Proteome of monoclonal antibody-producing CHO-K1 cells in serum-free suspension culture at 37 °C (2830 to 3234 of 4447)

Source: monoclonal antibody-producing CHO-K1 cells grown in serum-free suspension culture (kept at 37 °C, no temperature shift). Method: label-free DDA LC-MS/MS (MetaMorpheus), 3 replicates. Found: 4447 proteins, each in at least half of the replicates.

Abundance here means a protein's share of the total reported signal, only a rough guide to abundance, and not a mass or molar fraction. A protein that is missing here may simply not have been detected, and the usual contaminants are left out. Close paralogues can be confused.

gene,name,amount (ppm),seen in
I79_000969,Conserved oligomeric Golgi complex subunit 1,48,3/3
I79_009382,Monoacylglycerol lipase ABHD6,48,3/3
Ppip5k2,Inositol hexakisphosphate and diphosphoinositol-pentakisphosphate kinase,48,3/3
I79_011397,MOB-like protein phocein,48,3/3
I79_001115,Amyloid-like protein 2,48,3/3
I79_014051,Acyl-CoA-binding domain-containing protein 5,48,3/3
Golph3l,Golgi phosphoprotein 3-like,48,3/3
Mrpl40,Large ribosomal subunit protein mL40,48,3/3
I79_004035,Disintegrin and metalloproteinase domain-containing protein 9,48,3/3
I79_024231,"Lipoamide acyltransferase component of branched-chain alpha-keto acid dehydrogenase complex, mitochondrial",47,3/3
I79_001470,Protein kinase C delta type,47,3/3
Atp6v1f,V-type proton ATPase subunit F,47,3/3
I79_008989,KRR1 small subunit processome component homolog,47,3/3
I79_002628,Uncharacterized protein KIAA0406-like,47,2/3
I79_014958,Polyadenylate-binding protein-interacting protein 2,47,3/3
I79_009243,Methyl-CpG-binding domain protein 3,47,3/3
I79_018113,Nidogen-1,47,3/3
Gtf2e2,Transcription initiation factor IIE subunit beta,47,3/3
B3galt6,Hexosyltransferase,47,3/3
I79_014733,G patch domain-containing protein 11,47,3/3
I79_025411,"Alpha-1,4 glucan phosphorylase",47,3/3
I79_019297,Proline-rich AKT1 substrate 1,47,3/3
Shq1,Protein SHQ1 homolog,47,3/3
gag,Gag polyprotein,47,3/3
I79_023283,Ras-related GTP-binding protein,47,3/3
Rnaseh2a,Ribonuclease,47,3/3
Ddr2,receptor protein-tyrosine kinase,47,3/3
Psme3ip1,NEFA-interacting nuclear protein NIP30,47,3/3
I79_001138,Protein NipSnap-like 3A,47,3/3
I79_010080,Cytoskeleton-associated protein 2,47,3/3
I79_000711,RWD domain-containing protein 4,47,3/3
I79_024270,Mitochondrial fission factor,47,3/3
I79_007556,NudC domain-containing protein 1,47,3/3
I79_023473,Calcium-binding protein 39,47,3/3
I79_009877,ADP-ribosylation factor GTPase-activating protein 1,46,3/3
I79_019698,O-phosphoseryl-tRNA(Sec) selenium transferase,46,3/3
I79_018654,"Carnitine O-palmitoyltransferase 1, liver isoform",46,3/3
I79_023508,PHD finger-like domain-containing protein 5A,46,3/3
Ranbp10,Ran-binding protein 10,46,3/3
I79_014966,Large ribosomal subunit protein uL18,46,3/3
H671_7g18560,BICD family-like cargo adapter 2,46,3/3
I79_017632,GTP-binding protein 1,46,3/3
I79_006198,Septin,46,3/3
Sap30bp,SAP30-binding protein,46,3/3
I79_010179,Zinc finger CCCH domain-containing protein 15,46,3/3
I79_024504,PTB domain-containing engulfment adapter protein 1,46,3/3
I79_017766,Cilia- and flagella-associated protein 20,46,3/3
I79_024113,Transforming growth factor beta-1-induced transcript 1 protein,46,3/3
I79_004160,Pumilio homolog 1,46,3/3
I79_023487,Syntaxin-5,46,3/3
I79_004052,Enhancer of rudimentary homolog,46,3/3
I79_000838,Intersectin-1,46,3/3
I79_000007,Inter-alpha-trypsin inhibitor heavy chain H5,46,3/3
Mrpl57,Mitochondrial ribosomal protein L57,46,3/3
I79_020326,Surfeit locus protein 4,46,3/3
I79_020150,cAMP-dependent protein kinase type II-beta regulatory subunit,46,3/3
Pitpnm1,Membrane-associated phosphatidylinositol transfer protein 1,46,2/3
I79_012459,Splicing factor U2AF 35 kDa subunit,46,3/3
I79_010901,histone acetyltransferase,46,3/3
Mad2l1,Mitotic arrest deficient 2 like 1,45,3/3
Usp8,ubiquitinyl hydrolase 1,45,3/3
I79_000090,palmitoyl-protein hydrolase,45,3/3
Rab4a,Ras-related protein Rab-4,45,3/3
I79_002128,Cytosolic Fe-S cluster assembly factor NUBP1,45,3/3
Ftsj1,Putative tRNA (cytidine(32)/guanosine(34)-2'-O)-methyltransferase,45,3/3
Hspb8,Heat shock protein beta-8,45,3/3
I79_011633,Replication factor C subunit 2,45,3/3
Arl6ip1,ADP ribosylation factor like GTPase 6 interacting protein 1,45,3/3
I79_009136,Nucleotide exchange factor SIL1,45,3/3
I79_015477,Neuropathy target esterase,45,3/3
I79_011053,Protein LYRIC,45,3/3
I79_001404,Myeloid leukemia factor 2,45,3/3
Pudp,Haloacid dehalogenase-like hydrolase domain-containing protein 1A,45,3/3
I79_019239,Kinesin-like protein,45,3/3
I79_019652,Ras GTPase-activating protein 3,45,3/3
Ube4a,Ubiquitin conjugation factor E4,44,3/3
Banf1,Barrier-to-autointegration factor,44,3/3
Map2k3,mitogen-activated protein kinase kinase,44,3/3
I79_011074,Cullin-4A,44,3/3
Klc2,Kinesin light chain,44,3/3
I79_014788,Syntaxin-binding protein 1,44,3/3
I79_001229,Paxillin,44,3/3
Ppp2r5e,Serine/threonine-protein phosphatase 2A 56 kDa regulatory subunit,44,3/3
I79_007232,Quinone oxidoreductase-like protein 2,44,3/3
Acp2,Lysosomal acid phosphatase,44,3/3
I79_009555,glutamine synthetase,44,3/3
Ttc33,Tetratricopeptide repeat domain 33,44,3/3
I79_011715,V-type proton ATPase subunit a,44,3/3
I79_015701,CTP synthase (glutamine hydrolyzing),44,3/3
Gid8,GID complex subunit 8 homolog,44,3/3
Dr1,Protein Dr1,44,3/3
I79_000114,Ras GTPase-activating protein-binding protein 1,44,3/3
I79_008314,SWI/SNF-related matrix-associated actin-dependent regulator of chromatin subfamily D member 2,44,3/3
LOC100755074,Torsin-1A-interacting protein 2,44,3/3
I79_023744,Gastric intrinsic factor,44,3/3
H671_4g11745,DNA-directed RNA polymerases I and III subunit RPAC2,44,3/3
I79_024032,Phosphomannomutase,44,3/3
I79_000331,Small ribosomal subunit protein mS25,44,3/3
I79_015216,Multiple inositol polyphosphate phosphatase 1,44,3/3
I79_023382,Zinc finger protein 638,44,3/3
I79_004732,Palladin,44,3/3
I79_003602,RNA U transporter 1,44,3/3
Prkab1,5'-AMP-activated protein kinase subunit beta-1,44,3/3
Ctcf,Transcriptional repressor CTCF,44,3/3
Cul7,Cullin-7,43,3/3
Rab9a,"RAB9A, member RAS oncogene family",43,3/3
Slc30a7,Zinc transporter,43,3/3
Micos13,MICOS complex subunit MIC13,43,3/3
I79_023785,FERM domain-containing protein 8,43,3/3
Mpp5,Protein PALS1,43,3/3
I79_021191,Density-regulated protein,43,3/3
I79_001017,CXXC motif containing zinc binding protein,43,3/3
Bpgm,Phosphoglycerate mutase,43,3/3
I79_014053,Abl interactor 1,43,3/3
I79_016387,Hypoxia-inducible factor 1-alpha inhibitor,43,3/3
I79_015863,Fibroblast growth factor,43,3/3
I79_025364,Fumarylacetoacetase,43,3/3
I79_015603,Gelsolin,43,3/3
I79_008384,cAMP-dependent protein kinase catalytic subunit alpha,43,3/3
Dck,Deoxycytidine kinase,43,3/3
I79_007256,Putative methyltransferase NSUN5,43,3/3
I79_002430,Casein kinase I isoform delta,43,3/3
I79_016479,"H-2 class I histocompatibility antigen, L-D alpha chain",43,3/3
I79_018973,Leucine-rich repeat and calponin-likey domain-containing protein 4,43,3/3
Shcbp1,SHC SH2 domain-binding protein 1,43,3/3
I79_007823,Sm protein F,43,3/3
I79_001043,Galectin,43,3/3
I79_013672,Dynactin subunit 4,43,3/3
Ints14,Integrator complex subunit 14,43,3/3
Atp5f1d,ATP synthase F1 subunit delta,43,3/3
I79_000248,Microtubule-associated proteins 1A/1B light chain 3B,43,3/3
I79_006257,Protein CIP2A,43,3/3
I79_020946,Protein furry-like-like,43,2/3
I79_026139,SWI/SNF-related matrix-associated actin-dependent regulator chromatin subfamily E member 1,42,3/3
Prepl,Prolyl endopeptidase,42,3/3
I79_026147,ATP-dependent RNA helicase DHX8,42,3/3
I79_019623,GTP-binding protein era-like,42,3/3
I79_020638,Mortality factor 4-like protein 2,42,3/3
I79_001035,Transmembrane protein 199,42,3/3
I79_024044,SUZ domain-containing protein 1,42,3/3
I79_000706,CDKN2A-interacting protein,42,3/3
I79_006311,Syntaxin-6,42,3/3
I79_013589,G2/mitotic-specific cyclin-B1,42,3/3
I79_015728,Protein FAM136A,42,3/3
Ehd3,EH domain containing 3,42,3/3
I79_023128,"Retinal rod rhodopsin-sensitive cGMP 3',5'-cyclic phosphodiesterase subunit delta",42,3/3
I79_006168,non-specific serine/threonine protein kinase,42,3/3
Nuf2,Kinetochore protein Nuf2,42,3/3
H671_3g10501,Methylmalonyl-CoA epimerase,42,3/3
I79_015301,Nidogen-1,42,3/3
Mvb12a,Multivesicular body subunit 12A,42,3/3
I79_011508,protein-tyrosine-phosphatase,42,3/3
I79_008539,Magnesium-dependent phosphatase 1,42,3/3
I79_025719,Tight junction protein ZO-2,42,3/3
I79_021796,Interferon-inducible protein,42,3/3
I79_008123,Putative tumor suppressor protein MN1,42,3/3
I79_021034,V-type proton ATPase subunit S1,41,3/3
Cdca8,Borealin,41,3/3
Gtf2e1,General transcription factor IIE subunit 1,41,3/3
I79_018536,ADP-ribosylation factor-binding protein GGA1,41,3/3
I79_019564,Nucleolar MIF4G domain-containing protein 1,41,3/3
I79_008975,Neuroplastin,41,3/3
I79_002217,Negative elongation factor D,41,3/3
Tjap1,Tight junction-associated protein 1,41,3/3
I79_009465,Gem-associated protein 5,41,3/3
I79_003259,WD repeat-containing protein 82,41,3/3
I79_014562,Uracil phosphoribosyltransferase homolog,41,3/3
I79_014912,2-(3-amino-3-carboxypropyl)histidine synthase subunit 1,41,3/3
I79_006480,Astrocytic phosphoprotein PEA-15,41,3/3
I79_018237,F-box-like/WD repeat-containing protein TBL1X,41,3/3
Dnajc16,DnaJ homolog subfamily C member 16,41,3/3
I79_023513,Phosphomannomutase,41,3/3
Lamtor2,"Late endosomal/lysosomal adaptor, MAPK and MTOR activator 2",41,3/3
Lsm1,U6 snRNA-associated Sm-like protein LSm1,41,3/3
Ormdl2,ORM1-like protein,41,3/3
I79_008740,Tetratricopeptide repeat protein 1,41,3/3
I79_018537,SH3 domain-binding protein 1,41,3/3
Tap2,ABC-type antigen peptide transporter,41,3/3
I79_010131,Guanylate kinase,41,3/3
Prpf38a,Pre-mRNA-splicing factor 38A,41,3/3
I79_001830,DnaJ-like subfamily B member 4,41,3/3
Dis3l2,DIS3-like exonuclease 2,41,3/3
Arhgef7,Rho guanine nucleotide exchange factor 7,41,3/3
I79_022973,Heat shock cognate 71 kDa protein,41,3/3
I79_014639,Uncharacterized protein KIAA0355,41,3/3
Itpa,Inosine triphosphate pyrophosphatase,41,3/3
LOC100751742,E3 ubiquitin-protein ligase RNF113A,41,3/3
I79_020199,"Glutaminase kidney isoform, mitochondrial",41,3/3
I79_017776,CCR4-NOT transcription complex subunit 1,41,3/3
Llph,Protein LLP homolog,41,3/3
MED20,Mediator of RNA polymerase II transcription subunit 20,41,3/3
Timm10,Mitochondrial import inner membrane translocase subunit,41,3/3
I79_011710,Potassium voltage-gated channel subfamily H member 4,40,3/3
I79_012708,Protein SET,40,3/3
I79_012552,Ribosomal RNA-processing protein 42,40,3/3
I79_007210,Cell division cycle 5-related protein,40,3/3
I79_025967,ATP citrate synthase,40,2/3
I79_000944,Large ribosomal subunit protein mL62,40,3/3
I79_025811,Squalene monooxygenase,40,3/3
I79_007198,Thyroid hormone receptor-associated protein 3,40,3/3
I79_009422,acylphosphatase,40,3/3
LOC100750844,Dehydrogenase/reductase SDR family member 6,40,3/3
Timm22,Mitochondrial import inner membrane translocase subunit TIM22,40,3/3
I79_003752,Protein GOLM2,40,3/3
I79_018841,Septin-7,40,3/3
I79_025002,Ubiquitin-associated and SH3 domain-containing protein B,40,3/3
I79_012155,Dynactin subunit 3,40,3/3
I79_005869,Queuine tRNA-ribosyltransferase,40,3/3
Dtd2,D-aminoacyl-tRNA deacylase,40,3/3
LOC100751499,Cytochrome c oxidase assembly protein COX15 homolog,40,3/3
Cul2,Cullin-2,40,3/3
LOC103163419,Peptidyl-cysteine S-nitrosylase GAPDH,40,3/3
H671_1g3226,Proteasome subunit beta,40,3/3
I79_023431,Polypyrimidine tract-binding protein 1,40,3/3
I79_021646,trans-L-3-hydroxyproline dehydratase,40,3/3
I79_020842,Golgi-associated plant pathogenesis-related protein 1,40,3/3
I79_025552,"H-2 class I histocompatibility antigen, L-D alpha chain",40,3/3
I79_004189,Phosphatase and actin regulator 4,40,3/3
I79_012210,Polyadenylate-binding protein 4,40,3/3
Cant1,Calcium activated nucleotidase 1,40,3/3
Gnl3l,G protein nucleolar 3 like,40,3/3
I79_019624,GTP-binding protein era-like,40,3/3
I79_002231,Ras-related protein Rab-22A,40,3/3
Rpusd4,"Pseudouridylate synthase RPUSD4, mitochondrial",40,3/3
Ndufaf2,"Mimitin, mitochondrial",40,3/3
Myh11,Myosin-11,40,3/3
I79_005224,E2 ubiquitin-conjugating enzyme,40,3/3
I79_018607,Protein FAM26D,39,3/3
I79_016684,Telomeric repeat-binding factor,39,3/3
Med17,Mediator of RNA polymerase II transcription subunit 17,39,3/3
Pi4kb,Phosphatidylinositol 4-kinase beta,39,3/3
I79_013619,Differentially expressed in FDCP 6,39,3/3
I79_022962,Gonadotropin-releasing hormone receptor,39,3/3
H671_2g6716,Calbindin,39,3/3
Pogz,Pogo transposable element derived with ZNF domain,39,2/3
I79_018519,Protein strawberry notch-like 1,39,3/3
Slmap,Sarcolemma associated protein,39,3/3
Zbtb8os,Protein archease,39,3/3
Trafd1,TRAF-type zinc finger domain-containing protein 1,39,3/3
I79_021610,La-related protein 7,39,3/3
I79_018828,"ATP synthase subunit g, mitochondrial",39,3/3
I79_002611,Protein NDRG3,39,3/3
Srbd1,S1 RNA binding domain 1,39,3/3
I79_016067,Protein diaphanous-like 1,39,3/3
I79_003942,Protein PRRC1,39,3/3
I79_007125,SH3 and PX domain-containing protein 2B,39,3/3
I79_008643,EH domain-binding protein 1,39,3/3
I79_008929,Cyclin G-associated kinase,39,3/3
I79_015908,U5 small nuclear ribonucleoprotein TSSC4,39,3/3
I79_019244,WD repeat-containing protein 46,39,2/3
I79_015487,Elongation factor 1-alpha 1,39,3/3
Slc39a14,Metal cation symporter ZIP14,39,3/3
Rsl24d1,Probable ribosome biogenesis protein RLP24,39,3/3
LSM5,U6 snRNA-associated Sm-like protein LSm5,39,3/3
I79_023783,Large ribosomal subunit protein mL44,39,3/3
I79_005718,Cell division cycle 2-related protein kinase 7,39,3/3
I79_011143,Serine/threonine-protein kinase 38,38,3/3
LOC100774945,60S ribosomal protein L29,38,3/3
I79_009336,"Solute carrier family 2, facilitated glucose transporter member 1",38,3/3
Pak3,Serine/threonine-protein kinase PAK 3,38,3/3
Wdr70,WD repeat-containing protein 70,38,3/3
I79_018796,Integrator complex subunit 7,38,3/3
I79_004564,Regulation of nuclear pre-mRNA domain-containing protein 2,38,3/3
I79_007015,Breast carcinoma-amplified sequence 3-like,38,3/3
I79_017194,Large ribosomal subunit protein eL20,38,3/3
I79_004319,Interleukin-13,38,3/3
I79_008181,dipeptidyl-peptidase IV,38,3/3
Pld3,5'-3' exonuclease PLD3,38,3/3
Fmo5,Flavin-containing monooxygenase 5,38,3/3
I79_010670,phosphopyruvate hydratase,38,3/3
Comtd1,Catechol O-methyltransferase domain-containing protein 1,38,3/3
I79_011938,Guanine nucleotide-binding protein G(i) subunit alpha-1,38,3/3
I79_009130,Large ribosomal subunit protein eL36,38,3/3
Zfyve16,Zinc finger FYVE domain-containing protein,38,3/3
I79_022357,Carbonyl reductase (NADPH),38,3/3
I79_012642,Cleft lip and palate transmembrane protein 1-like,38,3/3
I79_019436,WD repeat-containing protein 60,38,3/3
I79_006314,Solute carrier family 53 member 1,37,3/3
I79_014988,UHRF1-binding protein 1-like,37,3/3
Ero1b,ERO1-like protein beta,37,3/3
Thoc3,THO complex 3,37,3/3
I79_004774,Thymidine kinase,37,3/3
I79_000094,RRP15-like protein,37,3/3
I79_014634,F-box only protein 6,37,3/3
Nop10,Nucleolar protein 10,37,3/3
Acbd6,Acyl-CoA-binding domain-containing protein 6,37,3/3
I79_008157,Gephyrin,37,3/3
I79_022279,Prefoldin subunit 6-like protein,37,3/3
I79_017848,CCR4-NOT transcription complex subunit 3,37,3/3
I79_003573,DnaJ-like subfamily A member 4,37,3/3
I79_006319,Centrosome-associated protein 350,37,2/3
Rab33b,"RAB33B, member RAS oncogene family",37,3/3
Timmdc1,"Complex I assembly factor TIMMDC1, mitochondrial",37,3/3
Nedd8,Ubiquitin-like protein NEDD8,37,3/3
I79_019776,TATA-binding protein-associated factor 2N,37,3/3
Apobec3b,single-stranded DNA cytosine deaminase,37,3/3
I79_021116,"Ribosome-recycling factor, mitochondrial",37,3/3
I79_013671,Pre-mRNA-splicing factor RBM22,37,3/3
H671_xg20638,Constitutive coactivator of PPAR-gamma-like protein 2,37,3/3
I79_014676,Signal recognition particle 19 kDa protein,37,3/3
I79_008770,"NADH dehydrogenase [ubiquinone] iron-sulfur protein 4, mitochondrial",37,3/3
I79_007377,Pre-mRNA-splicing factor CWC22 homolog,37,3/3
Ndufaf3,NADH dehydrogenase [ubiquinone] 1 alpha subcomplex assembly factor 3,37,3/3
I79_005787,Serine palmitoyltransferase 2,37,3/3
I79_000397,Multidrug resistance-associated protein 4,37,3/3
I79_004008,ASH2 like histone lysine methyltransferase complex subunit,37,3/3
I79_019275,Protein transport protein sec16,37,3/3
I79_008349,UV excision repair protein RAD23,37,3/3
I79_009149,Cell division cycle protein 23-like,37,3/3
I79_014493,Putative E3 ubiquitin-protein ligase UBR7,37,3/3
Naglu,Alpha-N-acetylglucosaminidase,37,3/3
Wdtc1,WD and tetratricopeptide repeats 1,36,3/3
Mettl16,U6 small nuclear RNA (adenine-(43)-N(6))-methyltransferase,36,3/3
I79_016554,Serine/threonine-protein phosphatase,36,3/3
I79_009920,Exocyst complex component Sec8,36,3/3
I79_003849,Amino acid transporter,36,3/3
I79_017087,TBC1 domain family member 10A,36,3/3
Mapre3,Microtubule-associated protein RP/EB family member 3,36,3/3
I79_015597,Disco-interacting protein 2-like B,36,3/3
I79_015012,Cullin-associated NEDD8-dissociated protein 2,36,3/3
I79_019266,Sulfhydryl oxidase,36,3/3
I79_019528,PRUNE2,36,3/3
I79_005318,non-specific serine/threonine protein kinase,36,3/3
I79_023064,Estradiol 17-beta-dehydrogenase 11,36,3/3
I79_019704,Anaphase-promoting complex subunit 4,36,3/3
Metap1d,Methionine aminopeptidase,36,3/3
I79_013187,ABC-type antigen peptide transporter,36,3/3
H671_3g8975,Zinc finger protein 330,36,3/3
CUNH9orf78,Telomere length and silencing protein 1 homolog isoform X2,36,3/3
I79_024061,ubiquitinyl hydrolase 1,36,3/3
LOC100774773,Complex III subunit 9,36,3/3
LOC100769148,UPF0550 protein C7orf28-like,36,3/3
I79_021201,Exocyst complex component 5,36,3/3
I79_017901,Serine/threonine-protein phosphatase 4 regulatory subunit 3A,36,3/3
I79_015951,N-acetylglucosamine-1-phosphodiester alpha-N-acetylglucosaminidase,36,3/3
Tm9sf1,Transmembrane 9 superfamily member,36,3/3
I79_018234,cysteine-S-conjugate beta-lyase,36,3/3
I79_015657,ELAV-like protein,36,3/3
I79_001692,Sorting nexin-8,36,3/3
Acot13,Acyl-CoA thioesterase 13,36,3/3
Arfip2,ADP ribosylation factor interacting protein 2,36,3/3
Chrac1,Chromatin accessibility complex protein 1,36,3/3
Emc4,ER membrane protein complex subunit 4,36,3/3
I79_018843,protein-serine/threonine phosphatase,36,3/3
I79_024753,26S proteasome non-ATPase regulatory subunit 3,36,3/3
I79_003758,Huntingtin-interacting protein K,36,3/3
I79_022052,Exosome complex exonuclease RRP4,36,3/3
I79_004318,DNA repair protein RAD50,36,3/3
I79_006202,STING ER exit protein,35,3/3
I79_011924,Phosphatidylinositol-4-phosphate 3-kinase C2 domain-containing alpha polypeptide,35,3/3
I79_015809,3-hydroxy-3-methylglutaryl-coenzyme A reductase,35,3/3
Spag7,Sperm-associated antigen 7,35,3/3
I79_013015,Zinc finger CCCH domain-containing protein 11A,35,3/3
I79_013161,Small ribosomal subunit protein mS40,35,3/3
Il18,Interleukin-18,35,3/3
I79_025527,Mitochondrial intermembrane space import and assembly protein 40,35,3/3
Nagk,N-acetyl-D-glucosamine kinase,35,3/3
Rps26,40S ribosomal protein S26,35,3/3
Mbnl1,Muscleblind like splicing regulator 1,35,3/3
I79_014078,Niemann-Pick C1 protein,35,3/3
Lclat1,Lysocardiolipin acyltransferase 1,35,3/3
I79_004852,Kinesin-like protein KIF14,35,3/3
I79_014666,HEAT repeat-containing protein 2,35,3/3
Stx16,Syntaxin-16,35,3/3
Stub1,RING-type E3 ubiquitin transferase,35,3/3
I79_018801,Dedicator of cytokinesis protein 1,35,3/3
I79_012803,RNA-binding protein 42,35,3/3
GATC,"Glutamyl-tRNA(Gln) amidotransferase subunit C, mitochondrial",35,3/3
I79_020497,Ubiquitin conjugation factor E4,35,3/3
I79_010016,Histone H3.3,35,3/3
Smim26,Small integral membrane protein 26,35,3/3
I79_007221,Methionine adenosyltransferase 2 subunit beta,35,3/3
I79_015633,DNA mismatch repair protein Msh3,35,2/3
I79_009372,Proteasome activator complex subunit 4,35,3/3
Ddx49,RNA helicase,35,3/3
Slc44a2,Choline transporter-like protein,34,3/3
I79_006241,Disks large-associated protein 5,34,3/3
I79_004950,TATA-binding protein-associated factor 172,34,3/3
Ssu72,RNA polymerase II subunit A C-terminal domain phosphatase SSU72,34,3/3
I79_007063,Hepatocyte growth factor receptor,34,3/3
I79_000704,Protein WWC2,34,3/3
Dmap1,DNA methyltransferase 1-associated protein 1,34,3/3
I79_015757,Chromatin assembly factor 1 subunit B,34,3/3
I79_010592,Cyclin-K,34,3/3
Mtmr2,Myotubularin-related protein 2,34,3/3
I79_020025,RanBP-type and C3HC4-type zinc finger-containing protein 1,34,3/3
Gtf3c4,General transcription factor 3C polypeptide 4,34,3/3
I79_023941,28S rRNA (uridine-N(3))-methyltransferase,34,3/3
I79_019580,Sec1 family domain-containing protein 2,34,3/3
Thnsl1,Threonine synthase-like 1,34,2/3
Odr4,Protein odr-4 homolog,34,3/3
Wdr48,WD repeat-containing protein 48,34,3/3
H671_7g18352,pyrroline-5-carboxylate reductase,34,3/3
I79_018526,ADP-ribosylation factor-like protein 6-interacting protein 4,34,3/3
Lsm4,U6 snRNA-associated Sm-like protein LSm4,34,3/3
I79_014256,Transmembrane emp24 domain-containing protein 7,34,3/3
LOC100773780,Prefoldin subunit 4,34,3/3
I79_012318,nucleoside diphosphate phosphatase,34,3/3
I79_003805,Vam6/Vps39-like protein,34,3/3
Mcrip1,Mapk-regulated corepressor-interacting protein 1,34,3/3
I79_017756,Myotubularin-related protein 5,34,3/3
I79_012691,"beta-D-galactosyl-(1->3)-N-acetyl-beta-D-galactosaminide alpha-2,3-sialyltransferase",33,3/3
I79_003603,Snurportin-1,33,3/3
I79_017758,Lipase maturation factor,33,3/3
I79_023291,DNA-directed RNA polymerase III subunit RPC5,33,3/3